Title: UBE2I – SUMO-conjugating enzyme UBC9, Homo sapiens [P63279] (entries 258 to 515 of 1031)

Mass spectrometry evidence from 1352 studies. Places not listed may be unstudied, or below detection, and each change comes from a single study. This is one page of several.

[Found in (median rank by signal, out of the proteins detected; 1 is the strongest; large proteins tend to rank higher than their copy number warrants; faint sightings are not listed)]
MOLT-4 cells | rank 790 of 5600 (2 studies, 420 to 1200)
293T cells | rank 780 of 5400 (2 studies, 550 to 1000)
iPSC-derived neurons | rank 880 of 6800 (6 studies, 440 to 3100)
PeTa cells | rank 650 of 3700 (1 study)
embryonic stem cells | rank 900 of 7100 (6 studies, 390 to 2100)
P12-ICHIKAWA cells | rank 620 of 3300 (1 study)
iPSC-derived podocytes | rank 630 of 3400 (1 study)
NCI-H23 cells | rank 790 of 5400 (2 studies, 640 to 940)
BLM cells | rank 950 of 7700 (1 study)
differentiated SH-SY5Y cells | rank 390 of 1300 (1 study)
HepG2 cells | rank 840 of 6000 (20 studies, middle half 590 to 1100)
T-REx-293 cells | rank 910 of 7100 (2 studies, 640 to 1200)
Ewing sarcoma xenograft tumors (Homo sapiens with Mus musculus) | rank 810 of 5600 (1 study)
MUTZ-3 cells | rank 700 of 4200 (1 study)
AC16 cells | rank 880 of 6500 (2 studies, 840 to 920)
HL-60 cells | rank 740 of 4600 (6 studies, 370 to 1300)
gingival crevicular fluid (Homo sapiens with microbial community) | rank 540 of 2500 (1 study)
DLD-1 cells | rank 680 of 3800 (9 studies, middle half 650 to 970)
THP-1 cells | rank 710 of 4200 (14 studies, middle half 480 to 820)
Calu-3 cells (Homo sapiens with Severe acute respiratory syndrome coronavirus 2) | rank 950 of 7400 (4 studies, 570 to 1900)
HCT116 cells | rank 780 of 4900 (33 studies, middle half 590 to 990)
jejunal mucosa | rank 890 of 6400 (1 study)
HPNE cells | rank 780 of 4900 (1 study)
OKF6/TERT1 cells | rank 720 of 4100 (1 study)
DU145 cells | rank 880 of 6200 (2 studies, 810 to 940)
SQ20B cells | rank 640 of 3200 (1 study)
TEX cells | rank 930 of 6800 (1 study)
fibroblasts (Homo sapiens with human cytomegalovirus) | rank 920 of 6600 (1 study)
THP-1 cells (Homo sapiens with Semliki Forest virus) | rank 800 of 4900 (1 study)
brain microvascular endothelial cells | rank 790 of 4900 (5 studies, 720 to 1500)
triple-negative breast cancer cells | rank 540 of 2300 (1 study)
SK-MEL-147 cells | rank 1000 of 8000 (1 study)
exocrine pancreas | rank 870 of 5800 (2 studies, 850 to 890)
peripheral blood leukemia cells | rank 860 of 5600 (3 studies, 800 to 1000)
cholangiocytes | rank 990 of 7500 (1 study)
LNCaP cells | rank 810 of 5000 (8 studies, middle half 490 to 1500)
OVCAR-3 cells | rank 990 of 7300 (3 studies, 850 to 2900)
MO3.13 cells | rank 510 of 2000 (3 studies, 290 to 520)
neutrophils | rank 620 of 2900 (5 studies, 340 to 1200)
TT cells | rank 1000 of 8100 (1 study)
iPSC-derived midbrain dopaminergic neurons | rank 950 of 6800 (2 studies, 350 to 1600)
induced neurons | rank 890 of 5900 (5 studies, 620 to 1700)
A549 cells | rank 910 of 6200 (28 studies, middle half 640 to 1200)
293T cells (Homo sapiens with Severe acute respiratory syndrome coronavirus 2) | rank 1000 of 7600 (1 study)
lung airway cells | rank 450 of 1500 (1 study)
RPE1 cells | rank 720 of 3800 (4 studies, 150 to 1000)
OECM-1 cells | rank 960 of 6700 (1 study)
EGI-1 cells | rank 890 of 5800 (1 study)
RCC4 cells | rank 940 of 6300 (1 study)
pluripotent stem cells | rank 890 of 5600 (1 study)
cancer cell lines | rank 980 of 6900 (2 studies, 840 to 1100)
iPSC-derived astrocytes (Homo sapiens with JC polyomavirus) | rank 1000 of 7600 (1 study)
BT40 cells | rank 810 of 4600 (1 study)
MOLM-13 cells | rank 910 of 5800 (3 studies, 420 to 2600)
gastric cancer cell lines | rank 1000 of 7500 (1 study)
LS1034 cells | rank 1100 of 7900 (1 study)
CD34+ bone marrow cells | rank 770 of 4100 (1 study)
HFF-1 cells | rank 820 of 4700 (4 studies, 310 to 920)
induced hepatocytes | rank 920 of 5900 (1 study)
ovarian tumor | rank 1000 of 7300 (3 studies, 290 to 1100)
LS174T cells | rank 830 of 4700 (2 studies, 690 to 960)
mature monocyte-derived dendritic cells | rank 740 of 3800 (1 study)
lentoid bodies | rank 1100 of 8700 (1 study)
SK-HEP-1 cells | rank 730 of 3600 (1 study)
synovial fibroblasts | rank 940 of 6000 (1 study)
MOLT-16 cells | rank 700 of 3400 (1 study)
2-cell embryo | rank 950 of 6100 (1 study)
C1R cells | rank 580 of 2200 (1 study)
HGEK-16 gingival keratinocytes (Homo sapiens with Aggregatibacter actinomycetemcomitans) | rank 700 of 3300 (1 study)
bronchial epithelial cells (Homo sapiens with Severe acute respiratory syndrome-related coronavirus) | rank 900 of 5400 (1 study)
Huh7 cells (Homo sapiens with SARS coronavirus) | rank 990 of 6500 (1 study)
MD55A3 cells | rank 1100 of 7700 (1 study)
pancreatic islets | rank 850 of 4700 (3 studies, 670 to 2200)
adipose tissue mast cells | rank 680 of 3000 (1 study)
pheochromocytoma cells | rank 750 of 3600 (1 study)
AMO-1 cells | rank 780 of 3900 (2 studies, 760 to 800)
rectal cancer | rank 790 of 4000 (1 study)
U937 cells | rank 920 of 5400 (6 studies, 290 to 1700)
SW48 cells | rank 730 of 3400 (1 study)
HUVEC-CS cells | rank 970 of 5900 (1 study)
stratum corneum | rank 750 of 3500 (1 study)
A549 cells (Homo sapiens with Influenza B virus) | rank 920 of 5300 (1 study)
skull bone marrow | rank 840 of 4300 (1 study)
K029A cells | rank 1000 of 6600 (1 study)
SK-BR-3 cells | rank 950 of 5600 (3 studies, 560 to 1200)
HSB-2 cells | rank 730 of 3300 (1 study)
Huh1 cells | rank 980 of 5900 (2 studies, 370 to 1600)
skin mast cells | rank 690 of 2900 (1 study)
monocyte-derived mature dendritic cells | rank 800 of 3900 (1 study)
meningioma | rank 600 of 2100 (1 study)
HT-1080 cells | rank 880 of 4600 (4 studies, 490 to 2200)
blastocyst | rank 990 of 5800 (1 study)
A431/CCKBR cells | rank 770 of 3500 (1 study)
organotypic epidermis | rank 1100 of 6700 (1 study)
OV81.2 cells | rank 1100 of 7200 (1 study)
NIH:OVCAR-3 cells | rank 920 of 4900 (1 study)
T cells | rank 800 of 3700 (7 studies, 170 to 1700)
WM239A cells | rank 1100 of 7200 (1 study)
low-density neutrophils | rank 750 of 3200 (1 study)
Caki-2 cells | rank 750 of 3300 (1 study)
cerebellar cortex | rank 510 of 1500 (1 study)
MCF10A cells | rank 880 of 4500 (10 studies, middle half 810 to 1000)
colorectal tumor | rank 840 of 4000 (5 studies, 710 to 1100)
tonsil | rank 790 of 3600 (2 studies, 530 to 1000)
ERα-CALUX cells | rank 910 of 4700 (1 study)
brainstem organoids | rank 730 of 3000 (1 study)
pelvis bone marrow | rank 990 of 5500 (1 study)
Flp-In T-REx 293 cells | rank 1200 of 8300 (1 study)
NCI-H1568 cells | rank 1100 of 7200 (1 study)
intestinal organoid monolayers (Homo sapiens with microbial community) | rank 1100 of 6300 (1 study)
glomeruli | rank 790 of 3400 (2 studies, 550 to 1000)
N/TERT keratinocytes | rank 930 of 4700 (1 study)
Caco-2 cells | rank 930 of 4700 (6 studies, 350 to 1200)
RPTEC/TERT1 cells | rank 780 of 3300 (2 studies, 740 to 830)
iPSC-derived microglia | rank 940 of 4800 (4 studies, 540 to 1400)
glioblastoma cells | rank 960 of 5000 (6 studies, 250 to 1500)
fibroblasts | rank 1000 of 5700 (6 studies, 820 to 1900)
DKFZ-BT66 cells | rank 1000 of 5700 (1 study)
Calu-3 cells | rank 1200 of 7400 (2 studies, 600 to 1800)
B cells | rank 740 of 2900 (3 studies, 330 to 2000)
NCI-H1650 cells | rank 800 of 3300 (1 study)
C-28/I2 cells | rank 850 of 3800 (1 study)
LX-2 cells | rank 1200 of 7300 (2 studies, 900 to 1500)
SW1463 cells | rank 1300 of 8600 (1 study)
PANC-1 and stellate cell co-culture | rank 650 of 2200 (1 study)
Huh7 cells (Homo sapiens with Severe acute respiratory syndrome coronavirus 2) | rank 1100 of 5900 (2 studies, 840 to 1300)
U251 cells | rank 1000 of 5400 (3 studies, 830 to 1600)
SGBS preadipocytes | rank 710 of 2600 (1 study)
mesenchymal stem cells | rank 1100 of 6300 (3 studies, 1000 to 1800)
BJ fibroblasts | rank 710 of 2500 (1 study)
OCI-Ly1 cells | rank 1300 of 7900 (1 study)
dermal microvascular endothelial cells | rank 1200 of 6700 (2 studies, 470 to 1800)
LOUCY cells | rank 860 of 3600 (1 study)
subcutaneous adipose tissue | rank 990 of 4800 (2 studies, 980 to 990)
Capan-2 cells | rank 700 of 2400 (3 studies, 440 to 920)
retinal pigment epithelium | rank 1200 of 7100 (1 study)
glioma stem cells | rank 1200 of 7000 (3 studies, 990 to 1500)
Huh7 cells (Homo sapiens with MERS coronavirus) | rank 1200 of 6900 (1 study)
MDA-MB-231 cells | rank 930 of 4100 (36 studies, middle half 700 to 1300)
iPSC-derived macrophages | rank 970 of 4500 (4 studies, 340 to 1500)
CD34+ hematopoietic stem/progenitor cells | rank 1200 of 7000 (1 study)
bone marrow mesenchymal progenitor cells | rank 850 of 3500 (1 study)
MDA-MB-231-LM2 cells | rank 1100 of 5600 (1 study)
THP-1 cells (Homo sapiens with Mycobacterium marinum) | rank 800 of 3100 (1 study)
blood neutrophils | rank 910 of 3900 (8 studies, middle half 700 to 1100)
ACHN cells | rank 860 of 3400 (1 study)
germinal vesicle oocytes | rank 1100 of 6000 (1 study)
intermediate monocytes | rank 940 of 4100 (1 study)
iPSC-derived neuronal cells | rank 1300 of 7600 (1 study)
OMM2.5 cells | rank 850 of 3400 (1 study)
esophageal epithelium | rank 740 of 2500 (1 study)
DKFZ-BT40 cells | rank 1100 of 5600 (1 study)
CaOV3 cells | rank 1100 of 5000 (1 study)
MIA PaCa-2 cells | rank 1100 of 5200 (10 studies, middle half 620 to 1300)
RD cells (Homo sapiens with Enterovirus A71) | rank 760 of 2600 (1 study)
HEL92.1.7 cells | rank 1100 of 5800 (1 study)
bronchial epithelial cells (Homo sapiens with Severe acute respiratory syndrome coronavirus 2) | rank 1100 of 5400 (1 study)
HPB-ALL cells | rank 850 of 3200 (1 study)
astrocytes | rank 940 of 4000 (3 studies, 860 to 1700)
air-liquid interface bronchial epithelial cultures (Homo sapiens with Rhinovirus C) | rank 660 of 1900 (1 study)
MNT-1 cells | rank 1100 of 5800 (2 studies, 380 to 1900)
lung tumor | rank 1000 of 4700 (5 studies, 700 to 1300)
MDA-MB-468 cells | rank 1000 of 4800 (4 studies, 760 to 1500)
Kasumi-1 cells | rank 1000 of 4500 (3 studies, 760 to 1400)
MEL202 R625G-DEG cells | rank 1300 of 7900 (1 study)
OE33 cells | rank 1000 of 4600 (2 studies, 960 to 1100)
diffuse intrinsic pontine glioma cells | rank 780 of 2600 (1 study)
T-ALL cells | rank 1100 of 4800 (2 studies, 960 to 1200)
BT-549 cells | rank 1200 of 5900 (4 studies, 610 to 1700)
A-498 cells | rank 1100 of 5300 (2 studies, 1000 to 1200)
T24 cells | rank 1000 of 4400 (4 studies, 340 to 1200)
iPSC-derived astrocytes | rank 1300 of 6800 (4 studies, 360 to 2200)
A549 cells (Homo sapiens with Severe acute respiratory syndrome coronavirus 2) | rank 980 of 4100 (4 studies, 310 to 2000)
keratinocytes | rank 990 of 4100 (6 studies, 690 to 1700)
fibroblasts (Homo sapiens with Human betaherpesvirus 5) | rank 1300 of 6900 (1 study)
AML blasts | rank 1200 of 5800 (2 studies, 740 to 1600)
podocytes | rank 810 of 2700 (2 studies, 780 to 830)
type 2 skeletal muscle fibers | rank 680 of 1900 (1 study)
Burkitt lymphoma tumor | rank 1100 of 4900 (1 study)
pericytes (Homo sapiens with Severe acute respiratory syndrome coronavirus 2) | rank 1300 of 6500 (1 study)
stem cell-derived cerebral organoids | rank 1200 of 5600 (1 study)
NCI-H292 cells | rank 710 of 2000 (1 study)
peripheral blood AML blasts | rank 1200 of 5500 (1 study)
HPAF-II cells | rank 970 of 3800 (2 studies, 820 to 1100)
pericytes (Homo sapiens with Human immunodeficiency virus 1 with Severe acute respiratory syndrome coronavirus 2) | rank 1300 of 6500 (1 study)
LNCaP AI cells | rank 1300 of 6700 (1 study)
hepatic progenitor cells | rank 920 of 3400 (1 study)
ECRF24 cells | rank 920 of 3300 (1 study)
spleen | rank 900 of 3200 (1 study)
valve interstitial cells | rank 1400 of 7600 (1 study)
Expi293F cells | rank 930 of 3400 (1 study)
SW1990 cells | rank 1300 of 7000 (1 study)
NT2-D1 cells | rank 1100 of 4800 (1 study)
THP-1 macrophages | rank 1100 of 4800 (9 studies, middle half 810 to 1400)
breast tumor | rank 920 of 3200 (7 studies, 430 to 1600)
acute myeloid leukemia cells | rank 1100 of 4300 (1 study)
SK-N-SH cells (Homo sapiens with Japanese encephalitis virus) | rank 920 of 3200 (1 study)
skull | rank 1100 of 4200 (2 studies, 790 to 1300)
esophagus | rank 1200 of 5800 (3 studies, 840 to 1800)
oral squamous cell carcinoma | rank 1100 of 4600 (1 study)
GAMG cells | rank 1400 of 7000 (2 studies, 890 to 1900)
dermal lymphatic endothelial cells | rank 1100 of 4600 (1 study)
Caco-2 cells (Homo sapiens with Severe acute respiratory syndrome coronavirus 2) | rank 1200 of 5200 (3 studies, 1100 to 1300)
HCA2 fibroblasts | rank 730 of 2000 (1 study)
testicular peritubular cells | rank 840 of 2600 (2 studies, 730 to 940)
iPSC-derived endothelial cells | rank 1400 of 6700 (1 study)
UM-UC-3 cells | rank 1100 of 4100 (2 studies)
cardiac organoids | rank 1200 of 5200 (2 studies, 960 to 1400)
thyroid gland | rank 1100 of 4000 (3 studies, 360 to 1700)
HFF-1 cells (Homo sapiens with Human betaherpesvirus 5) | rank 1200 of 5100 (1 study)
dental pulp stem cells | rank 1100 of 4400 (1 study)
foreskin fibroblasts | rank 920 of 3000 (3 studies, 850 to 3600)
colon organoids | rank 980 of 3300 (3 studies, 580 to 1300)
amnion | rank 780 of 2100 (1 study)
JSQ-3 cells | rank 960 of 3300 (1 study)
paraganglioma | rank 1000 of 3500 (1 study)
cardiac fibroblasts | rank 960 of 3200 (2 studies, 870 to 1000)
MDA-MB-436 cells | rank 690 of 1600 (1 study)
endometrium | rank 1100 of 4000 (1 study)
sperm | rank 1200 of 4500 (4 studies, 780 to 2700)
HepAD38 cells | rank 1100 of 4400 (1 study)
granulosa cells | rank 1100 of 4000 (4 studies, 880 to 1300)
dermal fibroblasts | rank 1300 of 5300 (8 studies, middle half 1100 to 1500)
Tig120 fibroblasts | rank 1000 of 3500 (1 study)
BJ-5ta cells | rank 1400 of 6400 (1 study)
femoral artery | rank 1000 of 3600 (1 study)
Hs68 cells | rank 590 of 1200 (1 study)
SK-N-SH cells (Homo sapiens with West Nile virus) | rank 980 of 3200 (1 study)
anterior lens capsule | rank 1300 of 5500 (1 study)
ARPE-19 cells | rank 1400 of 6600 (2 studies, 410 to 2400)
BT-20 cells | rank 1400 of 6000 (2 studies, 330 to 2400)
pancreatic ductal adenocarcinoma cells | rank 660 of 1400 (1 study)
KYSE-270 cells | rank 1600 of 8300 (1 study)
urinary bladder | rank 1200 of 4600 (1 study)
SK-MEL-28 cells | rank 990 of 3100 (1 study)
LN-18 cells | rank 840 of 2300 (1 study)
microglia | rank 1500 of 7200 (1 study)
jejunal enterocytes | rank 1400 of 6200 (1 study)
786-O cells | rank 660 of 1400 (2 studies, 250 to 1100)
mature scar | rank 670 of 1400 (1 study)
SK-MEL-239 cells | rank 1200 of 4700 (1 study)
glioblastoma stem cells | rank 1000 of 3400 (1 study)
CuFi-5 cells | rank 1100 of 3700 (1 study)
soleus muscle | rank 1200 of 4700 (2 studies, 1200 to 1300)
KM12 cells | rank 1300 of 5500 (2 studies, 330 to 2300)
pericytes | rank 1500 of 6500 (1 study)
mature monocyte-derived dendritic cells (Homo sapiens with human herpesvirus 2) | rank 1100 of 3800 (1 study)
mature monocyte-derived dendritic cells (Homo sapiens with human herpesvirus 1) | rank 1100 of 3800 (1 study)
SK-N-SH cells | rank 1000 of 3300 (1 study)
HPAC cells | rank 890 of 2400 (3 studies, 680 to 980)
maternal-fetal contact region | rank 630 of 1200 (1 study)
NCI-H1975 cells | rank 1400 of 5500 (2 studies, 890 to 1800)
monocyte-derived mature dendritic cells (Homo sapiens with Human alphaherpesvirus 1) | rank 1100 of 3900 (1 study)
CD8+ T cell clones | rank 980 of 2800 (1 study)
WM-266-4 cells | rank 910 of 2500 (1 study)
astrocytes (Homo sapiens with Human immunodeficiency virus 1 with Severe acute respiratory syndrome coronavirus 2) | rank 1400 of 5600 (1 study)
infected red blood cells (Plasmodium falciparum with Homo sapiens) | rank 810 of 1900 (1 study)
RKO cells | rank 1400 of 5600 (8 studies, middle half 1100 to 1500)